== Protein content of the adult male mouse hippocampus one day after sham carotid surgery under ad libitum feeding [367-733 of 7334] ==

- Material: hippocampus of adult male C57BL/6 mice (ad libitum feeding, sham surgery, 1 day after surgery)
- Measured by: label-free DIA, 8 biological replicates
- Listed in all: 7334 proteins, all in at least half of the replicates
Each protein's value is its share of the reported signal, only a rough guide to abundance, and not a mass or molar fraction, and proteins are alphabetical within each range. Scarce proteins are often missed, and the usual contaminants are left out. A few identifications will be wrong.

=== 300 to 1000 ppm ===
gene	name
Aak1	AP2-associated protein kinase 1
Abi1	Abl interactor 1
Acly	ATP-citrate synthase
Acp1	Low molecular weight phosphotyrosine protein phosphatase
Actr1b	Beta-centractin
Add1	Alpha-adducin
Ahcyl1	S-adenosylhomocysteine hydrolase-like protein 1
Akr1a1	Aldo-keto reductase family 1 member A1
Akr1b1	Aldo-keto reductase family 1 member B1
Akr1e2	1,5-anhydro-D-fructose reductase
Aldh1l1	Cytosolic 10-formyltetrahydrofolate dehydrogenase
Aldh6a1	Methylmalonate-semialdehyde/malonate-semialdehyde dehydrogenase [acylating], mitochondrial
Anxa5	Annexin A5
Anxa6	Annexin A6
Ap1b1	AP-1 complex subunit beta-1
Apoe	Apolipoprotein E
Appl1	DCC-interacting protein 13-alpha
Arpc1a	Actin-related protein 2/3 complex subunit 1A
Arpc2	Actin-related protein 2/3 complex subunit 2
Arpc3	Actin-related protein 2/3 complex subunit 3
Atp1b3	Sodium/potassium-transporting ATPase subunit beta-3
Atp2b2	Plasma membrane calcium-transporting ATPase 2
Atp5mk	ATP synthase F(0) complex subunit k, mitochondrial
Atp5pd	ATP synthase peripheral stalk subunit d, mitochondrial
Atp6v0c	V-type proton ATPase 16 kDa proteolipid subunit c
Atp6v1d	V-type proton ATPase subunit D
Atp6v1g2	V-type proton ATPase subunit G 2
Baiap2	BAR/IMD domain-containing adapter protein 2
Cadm2	Cell adhesion molecule 2
Camk2g	Calcium/calmodulin-dependent protein kinase type II subunit gamma
Cand1	Cullin-associated NEDD8-dissociated protein 1
Canx	Calnexin
Cap1	Adenylyl cyclase-associated protein 1
Capzb	F-actin-capping protein subunit beta
Cct4	T-complex protein 1 subunit delta
Cct6a	T-complex protein 1 subunit zeta
Cct8	T-complex protein 1 subunit theta
Cltb	Clathrin light chain B
Cmpk1	UMP-CMP kinase
Cntnap1	Contactin-associated protein 1
Coro2b	Coronin-2B
Cplx1	Complexin-1
Csrp1	Cysteine and glycine-rich protein 1
Ctsd	Cathepsin D
Cyrib	CYFIP-related Rac1 interactor B
Dctn2	Dynactin subunit 2
Ddah1	N(G),N(G)-dimethylarginine dimethylaminohydrolase 1
Ddx39b	Spliceosome RNA helicase Ddx39b
Dlg2	Disks large homolog 2
Dmxl2	DmX-like protein 2
Dnajc6	Auxilin
Dynll2	Dynein light chain 2, cytoplasmic
Eef1b	Elongation factor 1-beta
Eef1g	Elongation factor 1-gamma
Efhd2	EF-hand domain-containing protein D2
Endod1	Endonuclease domain-containing 1 protein
Esd	S-formylglutathione hydrolase
Etfa	Electron transfer flavoprotein subunit alpha, mitochondrial
Fbxo2	F-box only protein 2
Fscn1	Fascin
Gatd3	Glutamine amidotransferase-like class 1 domain-containing protein 3, mitochondrial
Gmfb	Glia maturation factor beta
Gnai1	Guanine nucleotide-binding protein G(i) subunit alpha-1
Gnaz	Guanine nucleotide-binding protein G(z) subunit alpha
Gpd1	Glycerol-3-phosphate dehydrogenase [NAD(+)], cytoplasmic
Gpd1l	Glycerol-3-phosphate dehydrogenase 1-like protein
Gria1	Glutamate receptor 1
Gria2	Glutamate receptor 2
Grin1	Glutamate receptor ionotropic, NMDA 1
Gsta4	Glutathione S-transferase A4
Gstm5	Glutathione S-transferase Mu 5
H1-0	Histone H1.0
H1-5	Histone H1.5
H2az1/H2az2	Histone H2A.Z
Hint1	Adenosine 5'-monophosphoramidase HINT1
Hnrnpa1	Heterogeneous nuclear ribonucleoprotein A1
Hnrnpc	Heterogeneous nuclear ribonucleoproteins C1/C2
Hnrnph1	Heterogeneous nuclear ribonucleoprotein H
Hpcal4	Hippocalcin-like protein 4
Hsph1	Heat shock protein 105 kDa
Icam5	Intercellular adhesion molecule 5
Idh3g	Isocitrate dehydrogenase [NAD] subunit gamma 1, mitochondrial
Igsf8	Immunoglobulin superfamily member 8
Itpka	Inositol-trisphosphate 3-kinase A
Kctd12	BTB/POZ domain-containing protein KCTD12
Kpnb1	Importin subunit beta-1
Lap3	Cytosol aminopeptidase
Lxn	Latexin
Matr3	Matrin-3
Mgst3	Glutathione S-transferase 3, mitochondrial
Mtarc2	Mitochondrial amidoxime reducing component 2
Mtch2	Mitochondrial carrier homolog 2
Myo5a	Unconventional myosin-Va
Napa	Alpha-soluble NSF attachment protein
Nckap1	Nck-associated protein 1
Ndufa7	NADH dehydrogenase [ubiquinone] 1 alpha subcomplex subunit 7
Ndufb5	NADH dehydrogenase [ubiquinone] 1 beta subcomplex subunit 5, mitochondrial
Ndufb6	NADH dehydrogenase [ubiquinone] 1 beta subcomplex subunit 6
Ndufb7	NADH dehydrogenase [ubiquinone] 1 beta subcomplex subunit 7
Ndufb9	NADH dehydrogenase [ubiquinone] 1 beta subcomplex subunit 9
Ndufs2	NADH dehydrogenase [ubiquinone] iron-sulfur protein 2, mitochondrial
Nipsnap1	Protein NipSnap homolog 1
Nipsnap2	Protein NipSnap homolog 2
Nme2	Nucleoside diphosphate kinase B
Npepps	Puromycin-sensitive aminopeptidase
Ntm	Neurotrimin
Ogdhl	oxoglutarate dehydrogenase (succinyl-transferring)
Ola1	Obg-like ATPase 1
Omg	Oligodendrocyte-myelin glycoprotein
Opa1	Dynamin-like GTPase OPA1, mitochondrial
Oxr1	Oxidation resistance protein 1
Pak1	Serine/threonine-protein kinase PAK 1
Palm	Paralemmin-1
Pc	Pyruvate carboxylase, mitochondrial
Pcbp1	Poly(rC)-binding protein 1
Pcbp2	Poly(rC)-binding protein 2
Pdia3	Protein disulfide-isomerase A3
Pdia6	Protein disulfide-isomerase A6
Pdxk	Pyridoxal kinase
Pea15	Astrocytic phosphoprotein PEA-15
Pfkl	ATP-dependent 6-phosphofructokinase, liver type
Pgm2l1	Glucose 1,6-bisphosphate synthase
Ppm1e	Protein phosphatase 1E
Ppp1cb	Serine/threonine-protein phosphatase PP1-beta catalytic subunit
Ppp1r7	Protein phosphatase 1 regulatory subunit 7
Prdx3	Thioredoxin-dependent peroxide reductase, mitochondrial
Prkcb	Protein kinase C beta type
Prxl2a	Peroxiredoxin-like 2A
Psma1	Proteasome subunit alpha type-1
Psma7	Proteasome subunit alpha type-7
Ptprz1	Receptor-type tyrosine-protein phosphatase zeta
Rab14	Ras-related protein Rab-14
Rab1a	Ras-related protein Rab-1A
Rab35	Ras-related protein Rab-35
Rab6a	Ras-related protein Rab-6A
Rack1	Small ribosomal subunit protein RACK1
Rala	Ras-related protein Ral-A
Rap1gds1	Rap1 GTPase-GDP dissociation stimulator 1
Rap2b	Ras-related protein Rap-2b
Rhoa	Transforming protein RhoA
Rida	2-iminobutanoate/2-iminopropanoate deaminase
Rogdi	Protein rogdi homolog
Rpl12	Large ribosomal subunit protein uL11
Rpl13	Large ribosomal subunit protein eL13
Rpl18	Large ribosomal subunit protein eL18
Rpl22	Large ribosomal subunit protein eL22
Rpl26	Large ribosomal subunit protein uL24
Rpl30	Large ribosomal subunit protein eL30
Rpl31	Large ribosomal subunit protein eL31
Rpl4	Large ribosomal subunit protein uL4
Rpl6	Large ribosomal subunit protein eL6
Rpl7	Large ribosomal subunit protein uL30
Rplp1	Large ribosomal subunit protein P1
Rplp2	Large ribosomal subunit protein P2
Rps10	Small ribosomal subunit protein eS10
Rps13	Small ribosomal subunit protein uS15
Rps3	Small ribosomal subunit protein uS3
Rps3a	Small ribosomal subunit protein eS1
Rps6	Small ribosomal subunit protein eS6
Rps7	Small ribosomal subunit protein eS7
Rps9	Small ribosomal subunit protein uS4
Rpsa	Small ribosomal subunit protein uS2
Samm50	Sorting and assembly machinery component 50 homolog
Sar1b	Small COPII coat GTPase SAR1B
Scamp5	Secretory carrier-associated membrane protein 5
Sdha	Succinate dehydrogenase [ubiquinone] flavoprotein subunit, mitochondrial
Septin4	Septin-4
Sgip1	SH3-containing GRB2-like protein 3-interacting protein 1
Skp1	S-phase kinase-associated protein 1
Slc4a4	Electrogenic sodium bicarbonate cotransporter 1
Slc6a1	Sodium- and chloride-dependent GABA transporter 1
Slc6a11	Sodium- and chloride-dependent GABA transporter 3
Slc8a2	Sodium/calcium exchanger 2
Stip1	Stress-induced-phosphoprotein 1
Stx1a	Syntaxin-1A
Sv2a	Synaptic vesicle glycoprotein 2A
Synpo	Synaptopodin
Tagln3	Transgelin-3
Tbc1d8b	TBC1 domain family member 8B
Tcp1	T-complex protein 1 subunit alpha
Tomm70	Mitochondrial import receptor subunit TOM70
Ttyh1	Protein tweety homolog 1
Uqcrb	Cytochrome b-c1 complex subunit 7
Vcan	Versican core protein
Wdr1	WD repeat-containing protein 1
Wdr7	WD repeat-containing protein 7
Wipf3	WAS/WASL-interacting protein family member 3
Ywhab	14-3-3 protein beta/alpha

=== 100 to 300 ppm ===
gene	protein_name
Abi2	Abl interactor 2
Acadl	Long-chain specific acyl-CoA dehydrogenase, mitochondrial
Actr3b	Actin-related protein 3B
Adam22	Disintegrin and metalloproteinase domain-containing protein 22
Add3	Gamma-adducin
Agk	Acylglycerol kinase, mitochondrial
Ahcy	Adenosylhomocysteinase
Ahsa1	Activator of 90 kDa heat shock protein ATPase homolog 1
Aimp2	Aminoacyl tRNA synthase complex-interacting multifunctional protein 2
Ak4	Adenylate kinase 4, mitochondrial
Ak5	Adenylate kinase isoenzyme 5
Anks1b	Ankyrin repeat and sterile alpha motif domain-containing protein 1B
Anp32a	Acidic leucine-rich nuclear phosphoprotein 32 family member A
Anxa7	Annexin A7
Ap3b2	AP-3 complex subunit beta-2
Arl8a	ADP-ribosylation factor-like protein 8A
Arl8b	ADP-ribosylation factor-like protein 8B
Asrgl1	Isoaspartyl peptidase/L-asparaginase
Atp12a	Potassium-transporting ATPase alpha chain 2
Atp2b3	Calcium-transporting ATPase
Atp5pf	ATP synthase peripheral stalk subunit F6, mitochondrial
Braf	Serine/threonine-protein kinase B-raf
C1qbp	Complement component 1 Q subcomponent-binding protein, mitochondrial
Cacna2d1	Voltage-dependent calcium channel subunit alpha-2/delta-1
Cadm4	Cell adhesion molecule 4
Camk2d	Calcium/calmodulin-dependent protein kinase type II subunit delta
Cap2	Adenylyl cyclase-associated protein 2
Cct2	T-complex protein 1 subunit beta
Cct5	T-complex protein 1 subunit epsilon
Cd47	Leukocyte surface antigen CD47
Cdk5	Cyclin-dependent kinase 5
Cds2	Phosphatidate cytidylyltransferase 2
Celf2	CUGBP Elav-like family member 2
Clu	Clusterin
Cotl1	Coactosin-like protein
Ctbp1	C-terminal-binding protein 1
Ctnna2	Catenin alpha-2
Ctnnd2	Catenin delta-2
Cyth2	Cytohesin-2
Dctn1	Dynactin subunit 1
Ddx5	Probable ATP-dependent RNA helicase DDX5
Dip2a	Disco-interacting protein 2 homolog A
Dip2c	Disco interacting protein 2 homolog C
Dnm2	Dynamin-2
Dpysl3	Dihydropyrimidinase-related protein 3
Dpysl4	Dihydropyrimidinase-related protein 4
Dtd1	D-aminoacyl-tRNA deacylase 1
Eef1d	Elongation factor 1-delta
Eif5a	Eukaryotic translation initiation factor 5A-1
Epb41l2	Band 4.1-like protein 2
Erp29	Endoplasmic reticulum resident protein 29
Etfb	Electron transfer flavoprotein subunit beta
Fasn	Fatty acid synthase
Fkbp2	Peptidyl-prolyl cis-trans isomerase FKBP2
Fth1	Ferritin heavy chain
Ganab	Neutral alpha-glucosidase AB
Gap43	Neuromodulin
Gars1	Glycine--tRNA ligase
Gdap1l1	Ganglioside-induced differentiation-associated protein 1-like 1
Git1	ARF GTPase-activating protein GIT1
Glo1	Lactoylglutathione lyase
Gltp	Glycolipid transfer protein
Gna13	Guanine nucleotide-binding protein subunit alpha-13
Gnai2	Guanine nucleotide-binding protein G(i) subunit alpha-2
Gng2	Guanine nucleotide-binding protein G(I)/G(S)/G(O) subunit gamma-2
Gphn	Gephyrin
Grhpr	Glyoxylate reductase/hydroxypyruvate reductase
Grm3	Metabotropic glutamate receptor 3
Gsto1	Glutathione S-transferase omega-1
Hadhb	Trifunctional enzyme subunit beta, mitochondrial
Hapln1	Hyaluronan and proteoglycan link protein 1
Hapln4	Hyaluronan and proteoglycan link protein 4
Hepacam	Hepatic and glial cell adhesion molecule
Hmgb1	High mobility group protein B1
Hnrnpab	Heterogeneous nuclear ribonucleoprotein A/B
Hnrnpl	Heterogeneous nuclear ribonucleoprotein L
Hprt1	Hypoxanthine-guanine phosphoribosyltransferase
Hras	GTPase HRas
Hspa1a	Heat shock 70 kDa protein 1A
Hspa2	Heat shock-related 70 kDa protein 2
Kcna1	Potassium voltage-gated channel subfamily A member 1
Kcnab2	Voltage-gated potassium channel subunit beta-2
Kctd16	BTB/POZ domain-containing protein KCTD16
Lasp1	LIM and SH3 domain protein 1
Letm1	Mitochondrial proton/calcium exchanger protein
Luc7l2	Putative RNA-binding protein Luc7-like 2
Maoa	Amine oxidase [flavin-containing] A
Map2k1	Dual specificity mitogen-activated protein kinase kinase 1
Me1	NADP-dependent malic enzyme
Mink1	Misshapen-like kinase 1
Mtch1	Mitochondrial carrier homolog 1
Myh10	Myosin-10
Naxe	NAD(P)H-hydrate epimerase
Ndrg3	Protein NDRG3
Ndufa11	NADH dehydrogenase [ubiquinone] 1 alpha subcomplex subunit 11
Ndufa12	NADH dehydrogenase [ubiquinone] 1 alpha subcomplex subunit 12
Ndufa2	NADH dehydrogenase [ubiquinone] 1 alpha subcomplex subunit 2
Ndufa5	NADH dehydrogenase [ubiquinone] 1 alpha subcomplex subunit 5
Ndufc2	NADH dehydrogenase [ubiquinone] 1 subunit C2
Ndufs7	NADH dehydrogenase [ubiquinone] iron-sulfur protein 7, mitochondrial
Nherf1	Na(+)/H(+) exchange regulatory cofactor NHE-RF1
Nlgn2	Neuroligin-2
Nrcam	Neuronal cell adhesion molecule
Ntrk2	BDNF/NT-3 growth factors receptor
Nudt3	Diphosphoinositol polyphosphate phosphohydrolase 1
Oat	Ornithine aminotransferase, mitochondrial
Pacs1	Phosphofurin acidic cluster sorting protein 1
Pak2	Serine/threonine-protein kinase PAK 2
Pals2	Protein PALS2
Pcca	Propionyl-CoA carboxylase alpha chain, mitochondrial
Pcdh1	Protocadherin 1
Pcsk1n	ProSAAS
Pde1a	Dual specificity calcium/calmodulin-dependent 3',5'-cyclic nucleotide phosphodiesterase 1A
Pdhx	Pyruvate dehydrogenase protein X component, mitochondrial
Pgrmc1	Membrane-associated progesterone receptor component 1
Phf24	PHD finger protein 24
Plcl1	Inactive phospholipase C-like protein 1
Pld3	5'-3' exonuclease PLD3
Plec	Plectin
Pnpla8	Calcium-independent phospholipase A2-gamma
Ppa1	Inorganic pyrophosphatase
Ppib	Peptidyl-prolyl cis-trans isomerase B
Ppme1	Protein phosphatase methylesterase 1
Ppp1ca	Serine/threonine-protein phosphatase PP1-alpha catalytic subunit
Prkacb	cAMP-dependent protein kinase catalytic subunit beta
Psat1	Phosphoserine aminotransferase
Psd3	PH and SEC7 domain-containing protein 3
Psma4	Proteasome subunit alpha type-4
Psma6	Proteasome subunit alpha type-6
Psmb1	Proteasome subunit beta type-1
Psmb2	Proteasome subunit beta type-2
Psmc1	26S proteasome regulatory subunit 4
Ptpa	Serine/threonine-protein phosphatase 2A activator
Ptpn23	Tyrosine-protein phosphatase non-receptor type 23
Rab1b	Ras-related protein Rab-1B
Rap2a	Ras-related protein Rap-2a
Rhob	Rho-related GTP-binding protein RhoB
Rpap3	RNA polymerase II-associated protein 3
Rph3a	Rabphilin-3A
Rpl11	Large ribosomal subunit protein uL5
Rpl13a	Large ribosomal subunit protein uL13
Rpl14	Large ribosomal subunit protein eL14
Rpl21	Large ribosomal subunit protein eL21
Rpl27a	Large ribosomal subunit protein uL15
Rpl3	Large ribosomal subunit protein uL3
Rplp0	Large ribosomal subunit protein uL10
Rps15a	Small ribosomal subunit protein uS8
Rps25	Small ribosomal subunit protein eS25
Rps28	Small ribosomal subunit protein eS28
Rps4x	Small ribosomal subunit protein eS4
Rtn3	Reticulon-3
Rtn4	Reticulon-4
Rufy3	Protein RUFY3
Sars1	Serine--tRNA ligase, cytoplasmic
Scrn1	Secernin-1
Septin9	Septin-9
Sfxn1	Sideroflexin-1
Sh3bgrl2	SH3 domain-binding glutamic acid-rich-like protein 2
Slc44a1	Choline transporter-like protein 1
Smap1	Stromal membrane-associated protein 1
Snrpd3	Small nuclear ribonucleoprotein Sm D3
Snrpe	Small nuclear ribonucleoprotein E
Snx12	Sorting nexin-12
Spr	Sepiapterin reductase
Srcin1	SRC kinase signaling inhibitor 1
Srr	Serine racemase
Srsf1	Serine/arginine-rich splicing factor 1
Stx12	Syntaxin-12
Syncrip	Heterogeneous nuclear ribonucleoprotein Q
Synpr	Synaptoporin
Tecr	Very-long-chain enoyl-CoA reductase
Tpm3	Tropomyosin alpha-3 chain
Tubal3	Tubulin alpha chain-like 3
Txn	Thioredoxin
Txnl1	Thioredoxin-like protein 1
Ube2m	NEDD8-conjugating enzyme Ubc12
Ugp2	UTP--glucose-1-phosphate uridylyltransferase
Uqcrh	Cytochrome b-c1 complex subunit 6, mitochondrial
Vapb	Vesicle-associated membrane protein-associated protein B